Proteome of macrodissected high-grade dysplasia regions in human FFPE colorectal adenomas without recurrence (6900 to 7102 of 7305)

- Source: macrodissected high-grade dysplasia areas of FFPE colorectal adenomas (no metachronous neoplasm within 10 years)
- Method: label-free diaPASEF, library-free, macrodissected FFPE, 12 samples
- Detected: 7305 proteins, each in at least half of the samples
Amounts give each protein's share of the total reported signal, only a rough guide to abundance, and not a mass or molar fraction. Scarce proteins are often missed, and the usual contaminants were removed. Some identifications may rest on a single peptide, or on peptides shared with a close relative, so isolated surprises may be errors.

| Rank | Gene | Protein | Share (ppm) | Detected in |
| --- | --- | --- | --- | --- |
| 6900 | VAV3 | Guanine nucleotide exchange factor VAV3 | 7 | 6/12 |
| 6901 | MAP2K5 | Dual specificity mitogen-activated protein kinase kinase 5 | 6.9 | 11/12 |
| 6902 | UBE3B | Ubiquitin-protein ligase E3B | 6.9 | 12/12 |
| 6903 | HFE | Hereditary hemochromatosis protein | 6.9 | 12/12 |
| 6904 | SNAPC4 | snRNA-activating protein complex subunit 4 | 6.9 | 12/12 |
| 6905 | ALG3 | Dol-P-Man:Man(5)GlcNAc(2)-PP-Dol alpha-1,3-mannosyltransferase | 6.9 | 10/12 |
| 6906 | TMC6 | Transmembrane channel-like protein 6 | 6.9 | 10/12 |
| 6907 | LLPH | Protein LLP homolog | 6.9 | 12/12 |
| 6908 | ATP23 | Mitochondrial inner membrane protease ATP23 homolog | 6.9 | 8/12 |
| 6909 | SERPINB10 | Serpin B10 | 6.9 | 7/12 |
| 6910 | PRR14 | Proline-rich protein 14 | 6.9 | 12/12 |
| 6911 | IGKV2D-29/IGKV2D-26/IGKV2-29 | Immunoglobulin kappa variable 2D-29 | 6.9 | 9/12 |
| 6912 | CHFR | E3 ubiquitin-protein ligase CHFR | 6.9 | 9/12 |
| 6913 | SMOC2 | SPARC-related modular calcium-binding protein 2 | 6.9 | 6/12 |
| 6914 | WRN | Bifunctional 3'-5' exonuclease/ATP-dependent helicase WRN | 6.8 | 12/12 |
| 6915 | MCTP2 | Multiple C2 and transmembrane domain-containing protein 2 | 6.8 | 12/12 |
| 6916 | CKM | Creatine kinase M-type | 6.8 | 6/12 |
| 6917 | C1orf21 | Uncharacterized protein C1orf21 | 6.8 | 9/12 |
| 6918 | NECAP1 | Adaptin ear-binding coat-associated protein 1 | 6.8 | 9/12 |
| 6919 | TBCEL | Tubulin-specific chaperone cofactor E-like protein | 6.8 | 10/12 |
| 6920 | RHBDD2 | Rhomboid domain-containing protein 2 | 6.8 | 12/12 |
| 6921 | PARP2 | Poly [ADP-ribose] polymerase 2 | 6.8 | 11/12 |
| 6922 | NEK4 | Serine/threonine-protein kinase Nek4 | 6.8 | 12/12 |
| 6923 | FBXO45 | F-box/SPRY domain-containing protein 1 | 6.8 | 12/12 |
| 6924 | ENOSF1 | Mitochondrial enolase superfamily member 1 | 6.7 | 9/12 |
| 6925 | CNTN3 | Contactin-3 | 6.7 | 10/12 |
| 6926 | GPT | Alanine aminotransferase 1 | 6.7 | 6/12 |
| 6927 | TOMM7 | Mitochondrial import receptor subunit TOM7 homolog | 6.7 | 12/12 |
| 6928 | KMT2D | Histone-lysine N-methyltransferase 2D | 6.7 | 12/12 |
| 6929 | ZWILCH | Protein zwilch homolog | 6.7 | 11/12 |
| 6930 | RAPGEFL1 | Rap guanine nucleotide exchange factor-like 1 | 6.7 | 11/12 |
| 6931 | CPNE7 | Copine-7 | 6.7 | 9/12 |
| 6932 | SLC44A3 | Choline transporter-like protein 3 | 6.7 | 10/12 |
| 6933 | CALCOCO2 | Calcium-binding and coiled-coil domain-containing protein 2 | 6.7 | 11/12 |
| 6934 | EMC10 | ER membrane protein complex subunit 10 | 6.7 | 11/12 |
| 6935 | EPN3 | Epsin-3 | 6.6 | 7/12 |
| 6936 | MBIP | MAP3K12-binding inhibitory protein 1 | 6.6 | 10/12 |
| 6937 | ASXL2 | Putative Polycomb group protein ASXL2 | 6.6 | 12/12 |
| 6938 | IGLV4-60 | Immunoglobulin lambda variable 4-60 | 6.6 | 8/12 |
| 6939 | ALG14 | UDP-N-acetylglucosamine transferase subunit ALG14 | 6.6 | 12/12 |
| 6940 | AKAP5 | A-kinase anchor protein 5 | 6.6 | 10/12 |
| 6941 | AP5S1 | AP-5 complex subunit sigma-1 | 6.6 | 12/12 |
| 6942 | ABHD17B | Alpha/beta hydrolase domain-containing protein 17B | 6.6 | 12/12 |
| 6943 | USP43 | Ubiquitin carboxyl-terminal hydrolase 43 | 6.5 | 12/12 |
| 6944 | GDPD1 | Lysophospholipase D GDPD1 | 6.5 | 12/12 |
| 6945 | SOX9 | Transcription factor SOX-9 | 6.5 | 7/12 |
| 6946 | JSRP1 | Junctional sarcoplasmic reticulum protein 1 | 6.5 | 9/12 |
| 6947 | HMCN2 | Hemicentin-2 | 6.5 | 6/12 |
| 6948 | TSR2 | Pre-rRNA-processing protein TSR2 homolog | 6.5 | 11/12 |
| 6949 | LAMC3 | Laminin subunit gamma-3 | 6.5 | 6/12 |
| 6950 | C2orf49 | Ashwin | 6.5 | 12/12 |
| 6951 | SCD | Stearoyl-CoA desaturase | 6.5 | 6/12 |
| 6952 | YPEL5 | Protein yippee-like 5 | 6.5 | 11/12 |
| 6953 | ARHGAP9 | Rho GTPase-activating protein 9 | 6.4 | 12/12 |
| 6954 | TRMT61B | tRNA (adenine(58)-N(1))-methyltransferase, mitochondrial | 6.4 | 11/12 |
| 6955 | LFNG | Beta-1,3-N-acetylglucosaminyltransferase lunatic fringe | 6.4 | 7/12 |
| 6956 | LCOR | Ligand-dependent corepressor | 6.4 | 12/12 |
| 6957 | AJUBA | LIM domain-containing protein ajuba | 6.4 | 11/12 |
| 6958 | CRTC1 | CREB-regulated transcription coactivator 1 | 6.4 | 10/12 |
| 6959 | PALMD | Palmdelphin | 6.3 | 7/12 |
| 6960 | CRELD1 | Protein disulfide isomerase CRELD1 | 6.3 | 11/12 |
| 6961 | IGKV1-17 | Immunoglobulin kappa variable 1-17 | 6.3 | 11/12 |
| 6962 | MAN1C1 | Mannosyl-oligosaccharide 1,2-alpha-mannosidase IC | 6.3 | 8/12 |
| 6963 | NMT2 | Glycylpeptide N-tetradecanoyltransferase 2 | 6.3 | 12/12 |
| 6964 | XPA | DNA repair protein complementing XP-A cells | 6.3 | 12/12 |
| 6965 | CAMKMT | Calmodulin-lysine N-methyltransferase | 6.3 | 9/12 |
| 6966 | EXOSC1 | Exosome complex component CSL4 | 6.3 | 9/12 |
| 6967 | ARAP3 | Arf-GAP with Rho-GAP domain, ANK repeat and PH domain-containing protein 3 | 6.3 | 11/12 |
| 6968 | SDF2 | Stromal cell-derived factor 2 | 6.3 | 10/12 |
| 6969 | LCAT | Phosphatidylcholine-sterol acyltransferase | 6.2 | 7/12 |
| 6970 | TMEM128 | Transmembrane protein 128 | 6.2 | 10/12 |
| 6971 | UBXN10 | UBX domain-containing protein 10 | 6.2 | 8/12 |
| 6972 | TCF7 | Transcription factor 7 | 6.2 | 10/12 |
| 6973 | SPPL2A | Signal peptide peptidase-like 2A | 6.2 | 11/12 |
| 6974 | FANCG | Fanconi anemia group G protein | 6.2 | 8/12 |
| 6975 | BEST2 | Bestrophin-2a | 6.2 | 7/12 |
| 6976 | IREB2 | Iron-responsive element-binding protein 2 | 6.1 | 12/12 |
| 6977 | L3MBTL2 | Lethal(3)malignant brain tumor-like protein 2 | 6.1 | 8/12 |
| 6978 | KTI12 | Protein KTI12 homolog | 6.1 | 11/12 |
| 6979 | ARHGEF15 | Rho guanine nucleotide exchange factor 15 | 6.1 | 11/12 |
| 6980 | AGAP2 | Arf-GAP with GTPase, ANK repeat and PH domain-containing protein 2 | 6.1 | 9/12 |
| 6981 | HTRA1 | Serine protease HTRA1 | 6.1 | 10/12 |
| 6982 | CNTRL | Centriolin | 6.1 | 6/12 |
| 6983 | CDK12 | Cyclin-dependent kinase 12 | 6.1 | 10/12 |
| 6984 | IQCB1 | IQ calmodulin-binding motif-containing protein 1 | 6.1 | 10/12 |
| 6985 | HLA-DQA1 | HLA class II histocompatibility antigen, DQ alpha 1 chain | 6.1 | 10/12 |
| 6986 | PIP5K1A | Phosphatidylinositol 4-phosphate 5-kinase type-1 alpha | 6.1 | 8/12 |
| 6987 | WDSUB1 | WD repeat, SAM and U-box domain-containing protein 1 | 6.1 | 10/12 |
| 6988 | FOSL2 | Fos-related antigen 2 | 6 | 11/12 |
| 6989 | SLC25A35 | Solute carrier family 25 member 35 | 6 | 11/12 |
| 6990 | PPP1R13B | Apoptosis-stimulating of p53 protein 1 | 6 | 12/12 |
| 6991 | TMCO3 | Transmembrane and coiled-coil domain-containing protein 3 | 6 | 10/12 |
| 6992 | DPH5 | Diphthine methyl ester synthase | 6 | 12/12 |
| 6993 | FER1L6 | Fer-1-like protein 6 | 6 | 6/12 |
| 6994 | SLC4A7 | Sodium bicarbonate cotransporter 3 | 6 | 12/12 |
| 6995 | TEAD4 | Transcriptional enhancer factor TEF-3 | 6 | 10/12 |
| 6996 | DCP1B | mRNA-decapping enzyme 1B | 6 | 12/12 |
| 6997 | ATP2A1 | Sarcoplasmic/endoplasmic reticulum calcium ATPase 1 | 6 | 11/12 |
| 6998 | GRK5 | G protein-coupled receptor kinase 5 | 6 | 8/12 |
| 6999 | APOBEC3B | DNA dC->dU-editing enzyme APOBEC-3B | 6 | 8/12 |
| 7000 | GTF2H1 | General transcription factor IIH subunit 1 | 5.9 | 11/12 |
| 7001 | SLC9A2 | Sodium/hydrogen exchanger 2 | 5.9 | 8/12 |
| 7002 | SH3BP5L | SH3 domain-binding protein 5-like | 5.9 | 9/12 |
| 7003 | ZBTB5 | Zinc finger and BTB domain-containing protein 5 | 5.9 | 10/12 |
| 7004 | CHD7 | Chromodomain-helicase-DNA-binding protein 7 | 5.9 | 10/12 |
| 7005 | RILP | Rab-interacting lysosomal protein | 5.9 | 12/12 |
| 7006 | NUDT2 | Bis(5'-nucleosyl)-tetraphosphatase [asymmetrical] | 5.9 | 8/12 |
| 7007 | GMPR | GMP reductase 1 | 5.9 | 9/12 |
| 7008 | FOXK2 | Forkhead box protein K2 | 5.8 | 10/12 |
| 7009 | FZD6 | Frizzled-6 | 5.8 | 12/12 |
| 7010 | NEK6 | Serine/threonine-protein kinase Nek6 | 5.8 | 11/12 |
| 7011 | ESRRA | Steroid hormone receptor ERR1 | 5.8 | 12/12 |
| 7012 | GSTCD | Glutathione S-transferase C-terminal domain-containing protein | 5.8 | 10/12 |
| 7013 | ALAS1 | 5-aminolevulinate synthase, non-specific, mitochondrial | 5.8 | 11/12 |
| 7014 | PLA2G4A | Cytosolic phospholipase A2 | 5.8 | 11/12 |
| 7015 | RILPL1 | RILP-like protein 1 | 5.8 | 12/12 |
| 7016 | P3H4 | Endoplasmic reticulum protein SC65 | 5.8 | 10/12 |
| 7017 | FMNL3 | Formin-like protein 3 | 5.7 | 11/12 |
| 7018 | WHR1 | Winged helix repair factor 1 | 5.7 | 11/12 |
| 7019 | DCLK1 | Serine/threonine-protein kinase DCLK1 | 5.7 | 9/12 |
| 7020 | POMGNT2 | Protein O-linked-mannose beta-1,4-N-acetylglucosaminyltransferase 2 | 5.7 | 9/12 |
| 7021 | THADA | tRNA (32-2'-O)-methyltransferase regulator THADA | 5.7 | 12/12 |
| 7022 | COL11A1 | Collagen alpha-1(XI) chain | 5.7 | 6/12 |
| 7023 | NOMO2 | BOS complex subunit NOMO2 | 5.7 | 9/12 |
| 7024 | ARR3 | Arrestin-C | 5.7 | 12/12 |
| 7025 | MTCL1 | Microtubule cross-linking factor 1 | 5.7 | 7/12 |
| 7026 | RBP2 | Retinol-binding protein 2 | 5.7 | 9/12 |
| 7027 | GET1 | Guided entry of tail-anchored proteins factor 1 | 5.6 | 12/12 |
| 7028 | ERI1 | 3'-5' exoribonuclease 1 | 5.6 | 10/12 |
| 7029 | CEP44 | Centrosomal protein of 44 kDa | 5.6 | 12/12 |
| 7030 | STARD5 | StAR-related lipid transfer protein 5 | 5.6 | 12/12 |
| 7031 | TDRD3 | Tudor domain-containing protein 3 | 5.6 | 8/12 |
| 7032 | RALGPS2 | Ras-specific guanine nucleotide-releasing factor RalGPS2 | 5.6 | 11/12 |
| 7033 | FHIP2B | FHF complex subunit HOOK-interacting protein 2B | 5.6 | 8/12 |
| 7034 | LRP4 | Low-density lipoprotein receptor-related protein 4 | 5.5 | 6/12 |
| 7035 | LMF1 | Lipase maturation factor 1 | 5.5 | 11/12 |
| 7036 | PLSCR4 | Phospholipid scramblase 4 | 5.5 | 7/12 |
| 7037 | ZHX3 | Zinc fingers and homeoboxes protein 3 | 5.5 | 10/12 |
| 7038 | BLOC1S6 | Biogenesis of lysosome-related organelles complex 1 subunit 6 | 5.5 | 12/12 |
| 7039 | CCDC149 | Coiled-coil domain-containing protein 149 | 5.5 | 11/12 |
| 7040 | VPS13D | Intermembrane lipid transfer protein VPS13D | 5.5 | 9/12 |
| 7041 | UBXN2A | UBX domain-containing protein 2A | 5.5 | 12/12 |
| 7042 | HEMK2 | Methyltransferase HEMK2 | 5.4 | 12/12 |
| 7043 | EBI3 | Interleukin-27 subunit beta | 5.4 | 10/12 |
| 7044 | EZH2 | Histone-lysine N-methyltransferase EZH2 | 5.4 | 10/12 |
| 7045 | CADPS2 | Calcium-dependent secretion activator 2 | 5.4 | 11/12 |
| 7046 | COPZ2 | Coatomer subunit zeta-2 | 5.4 | 7/12 |
| 7047 | NAF1 | H/ACA ribonucleoprotein complex non-core subunit NAF1 | 5.4 | 12/12 |
| 7048 | CDC27 | Cell division cycle protein 27 homolog | 5.4 | 9/12 |
| 7049 | CELSR1 | Cadherin EGF LAG seven-pass G-type receptor 1 | 5.4 | 6/12 |
| 7050 | MAP3K1 | Mitogen-activated protein kinase kinase kinase 1 | 5.4 | 12/12 |
| 7051 | PSRC1 | Proline/serine-rich coiled-coil protein 1 | 5.4 | 11/12 |
| 7052 | TRAF4 | TNF receptor-associated factor 4 | 5.3 | 10/12 |
| 7053 | TANK | TRAF family member-associated NF-kappa-B activator | 5.3 | 12/12 |
| 7054 | GZF1 | GDNF-inducible zinc finger protein 1 | 5.3 | 9/12 |
| 7055 | UQCC4 | Ubiquinol-cytochrome c reductase complex assembly factor 4 | 5.3 | 12/12 |
| 7056 | CNKSR1 | Connector enhancer of kinase suppressor of ras 1 | 5.3 | 8/12 |
| 7057 | TRIM72 | Tripartite motif-containing protein 72 | 5.3 | 6/12 |
| 7058 | ACY3 | N-acyl-aromatic-L-amino acid amidohydrolase (carboxylate-forming) | 5.3 | 7/12 |
| 7059 | GTF2E2 | Transcription initiation factor IIE subunit beta | 5.3 | 11/12 |
| 7060 | LZTR1 | Leucine-zipper-like transcriptional regulator 1 | 5.3 | 12/12 |
| 7061 | PAGR1 | PAXIP1-associated glutamate-rich protein 1 | 5.3 | 11/12 |
| 7062 | SCRN3 | Secernin-3 | 5.3 | 12/12 |
| 7063 | NT5C3B | 7-methylguanosine phosphate-specific 5'-nucleotidase | 5.2 | 6/12 |
| 7064 | BLNK | B-cell linker protein | 5.2 | 8/12 |
| 7065 | L1CAM | Neural cell adhesion molecule L1 | 5.2 | 6/12 |
| 7066 | RAB11FIP5 | Rab11 family-interacting protein 5 | 5.2 | 8/12 |
| 7067 | SMAD4 | Mothers against decapentaplegic homolog 4 | 5.2 | 12/12 |
| 7068 | SMPDL3A | Cyclic GMP-AMP phosphodiesterase SMPDL3A | 5.2 | 9/12 |
| 7069 | CEP192 | Centrosomal protein of 192 kDa | 5.2 | 10/12 |
| 7070 | LZTS3 | Leucine zipper putative tumor suppressor 3 | 5.2 | 10/12 |
| 7071 | UQCRHL/UQCRH | Cytochrome b-c1 complex subunit 6-like, mitochondrial | 5.2 | 12/12 |
| 7072 | TTYH3 | Protein tweety homolog 3 | 5.2 | 12/12 |
| 7073 | NPL | N-acetylneuraminate lyase | 5.2 | 10/12 |
| 7074 | KLHDC2 | Kelch domain-containing protein 2 | 5.2 | 12/12 |
| 7075 | DMAC2 | Distal membrane-arm assembly complex protein 2 | 5.2 | 12/12 |
| 7076 | LIN54 | Protein lin-54 homolog | 5.2 | 11/12 |
| 7077 | PALM3 | Paralemmin-3 | 5.1 | 6/12 |
| 7078 | EHF | ETS homologous factor | 5.1 | 11/12 |
| 7079 | SPIRE1 | Protein spire homolog 1 | 5.1 | 11/12 |
| 7080 | TBC1D20 | TBC1 domain family member 20 | 5.1 | 10/12 |
| 7081 | ZFPM1 | Zinc finger protein ZFPM1 | 5.1 | 12/12 |
| 7082 | GSTM4 | Glutathione S-transferase Mu 4 | 5.1 | 8/12 |
| 7083 | MB | Myoglobin | 5.1 | 8/12 |
| 7084 | MSL2 | E3 ubiquitin-protein ligase MSL2 | 5.1 | 11/12 |
| 7085 | LRRC32 | Transforming growth factor beta activator LRRC32 | 5.1 | 6/12 |
| 7086 | INPP5J | Phosphatidylinositol 4,5-bisphosphate 5-phosphatase A | 5.1 | 10/12 |
| 7087 | RASA4B/RASA4 | Ras GTPase-activating protein 4B | 5.1 | 11/12 |
| 7088 | DHX40 | Probable ATP-dependent RNA helicase DHX40 | 5.1 | 12/12 |
| 7089 | DQX1 | ATP-dependent RNA helicase homolog DQX1 | 5.1 | 6/12 |
| 7090 | RGS12 | Regulator of G-protein signaling 12 | 5 | 12/12 |
| 7091 | BHLHA15 | Class A basic helix-loop-helix protein 15 | 5 | 7/12 |
| 7092 | STX11 | Syntaxin-11 | 5 | 6/12 |
| 7093 | RAD51 | DNA repair protein RAD51 homolog 1 | 5 | 12/12 |
| 7094 | TNRC6B | Trinucleotide repeat-containing gene 6B protein | 5 | 12/12 |
| 7095 | SPEF2 | Sperm flagellar protein 2 | 5 | 12/12 |
| 7096 | SAYSD1 | SAYSvFN domain-containing protein 1 | 5 | 9/12 |
| 7097 | PTPN18 | Tyrosine-protein phosphatase non-receptor type 18 | 5 | 8/12 |
| 7098 | PPCDC | Phosphopantothenoylcysteine decarboxylase | 5 | 9/12 |
| 7099 | ULK3 | Serine/threonine-protein kinase ULK3 | 4.9 | 12/12 |
| 7100 | MED21 | Mediator of RNA polymerase II transcription subunit 21 | 4.9 | 11/12 |
| 7101 | CWH43 | PGAP2-interacting protein | 4.9 | 6/12 |
| 7102 | IGHV3OR15-7 | Immunoglobulin heavy variable 3/OR15-7 (pseudogene) | 4.9 | 6/12 |